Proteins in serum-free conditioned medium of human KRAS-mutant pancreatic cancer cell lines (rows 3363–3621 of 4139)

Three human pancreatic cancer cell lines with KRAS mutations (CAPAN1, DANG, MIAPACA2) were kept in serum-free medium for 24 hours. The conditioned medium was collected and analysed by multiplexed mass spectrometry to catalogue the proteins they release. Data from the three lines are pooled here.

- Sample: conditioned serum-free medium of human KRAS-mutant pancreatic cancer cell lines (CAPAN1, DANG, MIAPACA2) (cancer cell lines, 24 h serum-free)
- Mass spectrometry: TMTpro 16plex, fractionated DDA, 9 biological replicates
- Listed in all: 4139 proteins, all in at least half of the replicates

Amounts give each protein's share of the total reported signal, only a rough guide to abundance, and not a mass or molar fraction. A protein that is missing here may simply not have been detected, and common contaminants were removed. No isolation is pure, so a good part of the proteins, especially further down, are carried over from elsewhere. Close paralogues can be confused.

3363. PRPSAP2 — 21 ppm
3364. EFNA5 — 21 ppm, seen in 6 of 9, usual location: cell membrane and membrane
3365. GGPS1 — 21 ppm, seen in 6 of 9, usual location: cytoplasm and perinuclear region
3366. SYNM — 21 ppm, usual location: cytoplasm and cytoskeleton
3367. CADM4 — 21 ppm, usual location: membrane
3368. ARFIP2 — 21 ppm, usual location: Golgi
3369. NECAP1 — 21 ppm, usual location: cytoplasmic vesicle and clathrin-coated vesicle membrane
3370. ATP6V1D — 21 ppm, usual location: membrane and cytoplasmic vesicle
3371. DTD2 — 21 ppm, usual location: cytoplasm
3372. CDK9 — 21 ppm, usual location: nucleus and cytoplasm
3373. COA6 — 21 ppm, usual location: mitochondrion
3374. RTN3 — 21 ppm, seen in 6 of 9, usual location: endoplasmic reticulum and Golgi
3375. SLC38A2 — 21 ppm, usual location: cell membrane
3376. RBFOX2 — 21 ppm, usual location: nucleus and cytoplasm
3377. NCS1 — 21 ppm, usual location: Golgi and postsynaptic density
3378. WDR89 — 21 ppm, seen in 6 of 9
3379. GSTK1 — 21 ppm, usual location: peroxisome
3380. CYB5R3 — 21 ppm, usual location: endoplasmic reticulum and mitochondrion
3381. STX4 — 21 ppm, seen in 6 of 9, usual location: cell membrane and cell projection
3382. FAF2 — 21 ppm, seen in 6 of 9, usual location: cytoplasm and lipid droplet
3383. APMAP — 21 ppm, usual location: membrane
3384. TAF7 — 21 ppm, usual location: nucleus
3385. TRIOBP — 21 ppm, usual location: nucleus and cytoplasm
3386. NMNAT1 — 21 ppm, usual location: nucleus
3387. COMMD3 — 21 ppm, usual location: cytoplasm and nucleus
3388. ABHD11 — 21 ppm, usual location: mitochondrion
3389. MAP3K20 — 21 ppm, seen in 6 of 9, usual location: cytoplasm and nucleus
3390. BPTF — 21 ppm, usual location: cytoplasm and nucleus
3391. CMTR1 — 21 ppm, seen in 6 of 9, usual location: nucleus
3392. ATP2A2 — 20 ppm, usual location: endoplasmic reticulum and sarcoplasmic reticulum membrane
3393. SIRT1 — 20 ppm, usual location: nucleus and pml body
3394. COG4 — 20 ppm, usual location: cytoplasm and cytosol
3395. RSBN1L — 20 ppm, seen in 6 of 9, usual location: nucleus
3396. PTPRZ1 — 20 ppm, usual location: cell membrane and secreted
3397. CHP1 — 20 ppm, seen in 6 of 9, usual location: nucleus and cytoplasm
3398. H2AZ2 — 20 ppm, usual location: nucleus and chromosome
3399. KIF2C — 20 ppm, usual location: cytoplasm and cytoskeleton
3400. ANKRD28 — 20 ppm, usual location: nucleus and nucleoplasm
3401. ERCC2 — 20 ppm, usual location: nucleus and cytoplasm
3402. SH3BP4 — 20 ppm, seen in 6 of 9, usual location: membrane and clathrin-coated pit
3403. NUBP1 — 20 ppm, seen in 6 of 9, usual location: cytoplasm and nucleus
3404. MAP1LC3B — 20 ppm, usual location: cytoplasmic vesicle and autophagosome membrane
3405. FGFRL1 — 20 ppm, usual location: membrane
3406. UBE2L6 — 20 ppm
3407. MTMR2 — 20 ppm, usual location: cytoplasm and early endosome membrane
3408. MENT — 20 ppm, usual location: secreted
3409. NDRG3 — 20 ppm, seen in 6 of 9
3410. FAM32A — 20 ppm, seen in 6 of 9, usual location: nucleus
3411. TXNRD2 — 20 ppm, usual location: mitochondrion
3412. SMTN — 20 ppm, usual location: cytoplasm and cytoskeleton
3413. NCBP2 — 20 ppm, usual location: nucleus and cytoplasm
3414. MBP — 20 ppm, usual location: myelin membrane and nucleus
3415. PTPN6 — 20 ppm, usual location: cytoplasm and nucleus
3416. TMED8 — 20 ppm
3417. WASH2P — 20 ppm, seen in 6 of 9, usual location: early endosome membrane and recycling endosome membrane
3418. SMCHD1 — 20 ppm, usual location: chromosome
3419. PPP2R1B — 20 ppm
3420. LAMTOR1 — 20 ppm, usual location: lysosome and late endosome membrane
3421. CKS2 — 20 ppm
3422. ACP6 — 20 ppm, usual location: mitochondrion
3423. NFYB — 20 ppm, usual location: nucleus
3424. TTYH3 — 20 ppm, usual location: cell membrane
3425. FN3K — 20 ppm
3426. H2AC21 — 20 ppm, usual location: nucleus and chromosome
3427. DOCK7 — 20 ppm, seen in 6 of 9, usual location: cell projection and axon
3428. CGGBP1 — 20 ppm, usual location: nucleus
3429. NXT1 — 20 ppm, seen in 6 of 9, usual location: nucleus and cytoplasm
3430. TRMT61A — 20 ppm, usual location: nucleus
3431. PYGO2 — 20 ppm, usual location: nucleus
3432. NME3 — 20 ppm, usual location: mitochondrion and cytoplasm
3433. TRIO — 20 ppm, usual location: cytoplasm and cell projection
3434. PTPRG — 20 ppm, seen in 6 of 9, usual location: membrane
3435. ENPP2 — 20 ppm, seen in 6 of 9, usual location: secreted
3436. POFUT2 — 20 ppm, seen in 6 of 9, usual location: endoplasmic reticulum and Golgi
3437. FAM114A1 — 20 ppm, usual location: cytoplasm
3438. RABEPK — 20 ppm, seen in 6 of 9, usual location: cytoplasm and endosome membrane
3439. TRIM33 — 20 ppm, usual location: nucleus
3440. RABEP2 — 20 ppm, seen in 6 of 9, usual location: cytoplasm and early endosome
3441. PPP1R10 — 20 ppm, usual location: nucleus and chromosome
3442. ITPRID2 — 20 ppm, usual location: cytoplasm
3443. TTC38 — 20 ppm, seen in 6 of 9
3444. ANTXR1 — 20 ppm, usual location: cell membrane and cell projection
3445. SHCBP1 — 20 ppm, usual location: midbody and cytoplasm
3446. RAB11FIP5 — 20 ppm, seen in 6 of 9, usual location: cytoplasm and recycling endosome membrane
3447. BRCC3 — 20 ppm, usual location: nucleus and cytoplasm
3448. IL13RA2 — 20 ppm, seen in 6 of 9, usual location: cell membrane
3449. GCC2 — 19 ppm, seen in 6 of 9, usual location: cytoplasm and Golgi
3450. CPQ — 19 ppm, usual location: endoplasmic reticulum and Golgi
3451. PCBD2 — 19 ppm
3452. TP53RK — 19 ppm, usual location: cytoplasm and nucleus
3453. SLITRK6 — 19 ppm, usual location: cell membrane
3454. MB21D2 — 19 ppm
3455. INTS3 — 19 ppm, seen in 6 of 9, usual location: nucleus and cytoplasm
3456. CAMK2G — 19 ppm, usual location: sarcoplasmic reticulum membrane
3457. BSDC1 — 19 ppm
3458. MEA1 — 19 ppm
3459. ATXN7L3B — 19 ppm, usual location: cytoplasm
3460. EIF4E2 — 19 ppm, usual location: cytoplasm and p-body
3461. ZNF148 — 19 ppm, seen in 6 of 9, usual location: nucleus
3462. RAB13 — 19 ppm, usual location: cell membrane and cytoplasmic vesicle membrane
3463. ALKBH5 — 19 ppm, usual location: nucleus
3464. KIN — 19 ppm, usual location: nucleus and cytoplasm
3465. LARP4 — 19 ppm, usual location: cytoplasm and stress granule
3466. MOCS2 — 19 ppm, usual location: cytoplasm and cytosol
3467. VEGFA — 19 ppm, usual location: cytoplasm and nucleus
3468. H2AC25 — 19 ppm, seen in 6 of 9, usual location: nucleus and chromosome
3469. RRM2B — 19 ppm, seen in 6 of 9, usual location: cytoplasm and nucleus
3470. ITGA5 — 19 ppm, usual location: cell membrane and cell junction
3471. PDCD4 — 19 ppm, usual location: nucleus and cytoplasm
3472. TOR3A — 19 ppm, usual location: cytoplasm and endoplasmic reticulum
3473. DHX37 — 19 ppm, seen in 6 of 9, usual location: nucleus and nucleolus
3474. HOMER3 — 19 ppm, seen in 6 of 9, usual location: cytoplasm and postsynaptic density
3475. SCARB1 — 19 ppm, seen in 6 of 9, usual location: cell membrane and membrane
3476. RNASEH2B — 19 ppm, usual location: nucleus
3477. VPS11 — 19 ppm, usual location: endosome and late endosome membrane
3478. STRN4 — 19 ppm, seen in 6 of 9, usual location: cytoplasm
3479. ATP6V0D1 — 19 ppm, usual location: membrane and lysosome
3480. ST3GAL4 — 19 ppm, seen in 6 of 9, usual location: Golgi and secreted
3481. SUMF1 — 19 ppm, usual location: endoplasmic reticulum
3482. ITSN2 — 19 ppm, usual location: cytoplasm
3483. CD63 — 19 ppm, usual location: cell membrane and lysosome
3484. CYC1 — 19 ppm, seen in 6 of 9, usual location: mitochondrion
3485. LHPP — 19 ppm, seen in 6 of 9, usual location: cytoplasm and nucleus
3486. COX7A2 — 19 ppm, usual location: mitochondrion
3487. PODN — 19 ppm, seen in 6 of 9, usual location: secreted and extracellular space
3488. NOC4L — 19 ppm, usual location: nucleus and nucleolus
3489. WDR18 — 19 ppm, seen in 6 of 9, usual location: nucleus and nucleolus
3490. GALT — 19 ppm, seen in 6 of 9
3491. ATG4B — 19 ppm, usual location: cytoplasm and cytosol
3492. GSTT2B — 19 ppm, seen in 6 of 9, usual location: cytoplasm and cytosol
3493. STK4 — 19 ppm, seen in 6 of 9, usual location: cytoplasm and nucleus
3494. XIAP — 19 ppm, usual location: cytoplasm and nucleus
3495. FAT3 — 19 ppm, usual location: membrane
3496. MDP1 — 18 ppm
3497. COA7 — 18 ppm, seen in 6 of 9, usual location: mitochondrion
3498. TNFRSF8 — 18 ppm, usual location: cell membrane and cytoplasm
3499. TXNRD3 — 18 ppm, usual location: cytoplasm and nucleus
3500. CNOT7 — 18 ppm, usual location: nucleus and cytoplasm
3501. DNAJC21 — 18 ppm, usual location: cytoplasm and nucleus
3502. LBH — 18 ppm, usual location: nucleus and cytoplasm
3503. XYLB — 18 ppm
3504. ANGPT1 — 18 ppm, usual location: secreted
3505. CDKN2AIP — 18 ppm, seen in 6 of 9, usual location: nucleus and nucleoplasm
3506. CD40 — 18 ppm, usual location: cell membrane and secreted
3507. PWP2 — 18 ppm, usual location: nucleus and nucleolus
3508. CTNNA2 — 18 ppm, usual location: cell membrane and cytoplasm
3509. SEMA6B — 18 ppm, usual location: cell membrane
3510. HADHA — 18 ppm, usual location: mitochondrion
3511. ACYP2 — 18 ppm
3512. NSMAF — 18 ppm, seen in 6 of 9
3513. ENSEMBL:ENSBTAP00000024466 ((Bos taurus) 44 kDa protein) — 18 ppm, seen in 6 of 9
3514. MXRA5 — 18 ppm, seen in 6 of 9, usual location: secreted
3515. ACOT9 — 18 ppm, seen in 6 of 9, usual location: mitochondrion
3516. RPF2 — 18 ppm, seen in 6 of 9, usual location: nucleus and nucleolus
3517. PRG4 — 18 ppm, usual location: secreted
3518. GTPBP1 — 18 ppm, seen in 6 of 9, usual location: cytoplasm
3519. LRRC17 — 18 ppm, usual location: secreted and extracellular space
3520. MNAT1 — 18 ppm, usual location: nucleus
3521. NEGR1 — 18 ppm, usual location: cell membrane
3522. MRPL1 — 18 ppm, usual location: mitochondrion
3523. SELENOM — 18 ppm, usual location: cytoplasm and perinuclear region
3524. PATL1 — 18 ppm, usual location: cytoplasm and p-body
3525. GTF3C1 — 18 ppm, seen in 6 of 9, usual location: nucleus
3526. THOC7 — 18 ppm, usual location: cytoplasm and nucleus
3527. MEGF10 — 18 ppm, usual location: cell membrane and cell projection
3528. TPBG — 18 ppm, usual location: cell membrane
3529. ACTR1B — 18 ppm, usual location: cytoplasm and cytoskeleton
3530. CCNH — 18 ppm, usual location: nucleus
3531. GINS2 — 18 ppm, usual location: nucleus and chromosome
3532. VPS33A — 18 ppm, seen in 6 of 9, usual location: cytoplasmic vesicle and late endosome membrane
3533. MIOS — 18 ppm, usual location: lysosome
3534. SLAIN2 — 18 ppm, usual location: cytoplasm and cytoskeleton
3535. PRKRA — 18 ppm, seen in 6 of 9, usual location: cytoplasm and perinuclear region
3536. LRRC57 — 18 ppm, usual location: membrane
3537. MECP2 — 18 ppm, seen in 6 of 9, usual location: nucleus
3538. TBL2 — 18 ppm, seen in 6 of 9
3539. COPS9 — 18 ppm, usual location: nucleus and cytoplasm
3540. RPL36AL — 18 ppm, seen in 6 of 9, usual location: cytoplasm
3541. NDRG1 — 18 ppm, seen in 6 of 9, usual location: cytoplasm and cytosol
3542. MAP7D3 — 18 ppm, seen in 6 of 9, usual location: cytoplasm and cytoskeleton
3543. THY1 — 18 ppm, usual location: cell membrane
3544. RELCH — 17 ppm, usual location: recycling endosome and Golgi
3545. MAGOH — 17 ppm, seen in 6 of 9, usual location: nucleus and cytoplasm
3546. ADO — 17 ppm, seen in 6 of 9
3547. CHD1 — 17 ppm, seen in 6 of 9, usual location: nucleus and cytoplasm
3548. HMMR — 17 ppm, seen in 6 of 9, usual location: cell surface and cytoplasm
3549. RUFY1 — 17 ppm, usual location: early endosome membrane
3550. SHFL — 17 ppm, usual location: cytoplasm and nucleus
3551. DDX50 — 17 ppm, seen in 6 of 9, usual location: nucleus and nucleolus
3552. SIRPB1 — 17 ppm, usual location: cell membrane
3553. GOLGA7 — 17 ppm, usual location: Golgi
3554. RNF13 — 17 ppm, seen in 6 of 9, usual location: endoplasmic reticulum and late endosome membrane
3555. RFTN1 — 17 ppm, usual location: cell membrane and cytoplasm
3556. SKIC3 — 17 ppm, seen in 6 of 9, usual location: cytoplasm and nucleus
3557. BPGM — 17 ppm
3558. GNPTAB — 17 ppm, usual location: Golgi
3559. THOC5 — 17 ppm, seen in 6 of 9, usual location: nucleus and cytoplasm
3560. SPESP1 — 17 ppm, seen in 6 of 9, usual location: cytoplasmic vesicle and secretory vesicle
3561. RARRES2 — 17 ppm, usual location: secreted
3562. COX16 — 17 ppm, usual location: mitochondrion
3563. ATF1 — 17 ppm, seen in 6 of 9, usual location: nucleus
3564. ANKRD50 — 17 ppm, usual location: endosome
3565. IL6 — 17 ppm, usual location: secreted
3566. TP53 — 17 ppm, usual location: cytoplasm and nucleus
3567. UBE2G1 — 17 ppm
3568. PCDH10 — 17 ppm, seen in 6 of 9, usual location: cell membrane
3569. ALPP — 17 ppm, usual location: cell membrane
3570. GPX3 — 17 ppm, usual location: secreted
3571. BAZ1B — 17 ppm, usual location: nucleus
3572. PDGFRB — 17 ppm, usual location: cell membrane and cytoplasmic vesicle
3573. CRNKL1 — 17 ppm, usual location: nucleus
3574. NCK2 — 17 ppm, seen in 6 of 9, usual location: cytoplasm and endoplasmic reticulum
3575. DNAJC1 — 17 ppm, usual location: endoplasmic reticulum and nucleus
3576. PDPR — 17 ppm, usual location: mitochondrion
3577. TXNL4B — 17 ppm, seen in 6 of 9, usual location: nucleus
3578. RAB21 — 17 ppm, usual location: endoplasmic reticulum and Golgi
3579. ESS2 — 17 ppm, usual location: nucleus
3580. LYSMD2 — 17 ppm, seen in 6 of 9
3581. TBC1D5 — 16 ppm, seen in 6 of 9, usual location: endosome membrane and cytoplasmic vesicle
3582. IPO8 — 16 ppm, usual location: cytoplasm and nucleus
3583. MLF2 — 16 ppm, seen in 6 of 9, usual location: cytoplasm and nucleus
3584. POLA1 — 16 ppm, usual location: nucleus and cytoplasm
3585. WASHC4 — 16 ppm, seen in 6 of 9, usual location: early endosome
3586. SLX9 — 16 ppm, seen in 6 of 9, usual location: nucleus and nucleolus
3587. SOWAHC — 16 ppm
3588. MBD2 — 16 ppm, seen in 6 of 9, usual location: nucleus and chromosome
3589. LSM1 — 16 ppm, usual location: cytoplasm and p-body
3590. TSR2 — 16 ppm, seen in 6 of 9
3591. HACD3 — 16 ppm, usual location: endoplasmic reticulum
3592. OLFM1 — 16 ppm, usual location: secreted and synapse
3593. VPS36 — 16 ppm, usual location: cytoplasm and endosome
3594. CSTF2T — 16 ppm, seen in 6 of 9, usual location: nucleus
3595. SDE2 — 16 ppm, seen in 6 of 9, usual location: nucleus and cytoplasm
3596. DDX54 — 16 ppm, usual location: nucleus and nucleolus
3597. RRP8 — 16 ppm, seen in 6 of 9, usual location: nucleus and nucleolus
3598. TST — 16 ppm, seen in 6 of 9, usual location: mitochondrion
3599. PTTG1IP — 16 ppm, usual location: membrane and cytoplasm
3600. VAMP7 — 16 ppm, seen in 6 of 9, usual location: cytoplasmic vesicle and secretory vesicle membrane
3601. UBR5 — 16 ppm, usual location: nucleus and cytoplasm
3602. SYNCRIP — 16 ppm, usual location: cytoplasm and microsome
3603. CLPB — 16 ppm, usual location: mitochondrion
3604. NEDD1 — 16 ppm, seen in 6 of 9, usual location: cytoplasm and cytoskeleton
3605. MDN1 — 16 ppm, seen in 6 of 9, usual location: nucleus and nucleolus
3606. ATP2B1 — 16 ppm, usual location: cell membrane and basolateral cell membrane
3607. HSPA6 — 16 ppm
3608. C19orf25 — 16 ppm
3609. SCAMP1 — 16 ppm, usual location: Golgi and recycling endosome membrane
3610. HELLS — 16 ppm, seen in 6 of 9, usual location: nucleus
3611. CDC40 — 16 ppm, usual location: nucleus
3612. STARD10 — 16 ppm, seen in 6 of 9, usual location: cell projection and cilium
3613. MRPL39 — 16 ppm, usual location: mitochondrion
3614. COG3 — 16 ppm, usual location: Golgi
3615. INPPL1 — 16 ppm, usual location: cytoplasm and cytosol
3616. MOGS — 16 ppm, usual location: endoplasmic reticulum
3617. EPS8 — 16 ppm, usual location: cytoplasm and cell cortex
3618. JAM3 — 16 ppm, seen in 6 of 9, usual location: cell membrane and cell junction
3619. COPRS — 16 ppm, usual location: nucleus
3620. PCK1 — 16 ppm, usual location: cytoplasm and cytosol
3621. LRATD2 — 16 ppm